# Os04g0620700, Nucleolin 2, Oryza sativa

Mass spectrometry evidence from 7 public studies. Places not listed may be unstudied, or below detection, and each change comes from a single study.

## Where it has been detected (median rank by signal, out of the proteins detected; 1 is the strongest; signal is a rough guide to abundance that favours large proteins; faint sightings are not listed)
  cultured cells — #180 of 1900 (1 study)
  shoot (Oryza sativa with Rhizoctonia solani) — #1000 of 4300 (1 study)
  shoot — #1000 of 4300 (1 study)
  leaf (Oryza sativa with Magnaporthe oryzae) — #1600 of 2300 (1 study)
  leaf — #2800 of 6800 (4 studies, 1300 to 3100)
  seed — #3700 of 6000 (1 study)

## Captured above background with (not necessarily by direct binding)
  pull-down from GPX1-overexpressing line vs wild type — pull-downs from native extracts of 2-week-old rice seedlings — 16× (n=3)

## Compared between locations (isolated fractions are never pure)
  seed vs leaf — Oryza sativa — 1.5× lower (n=3)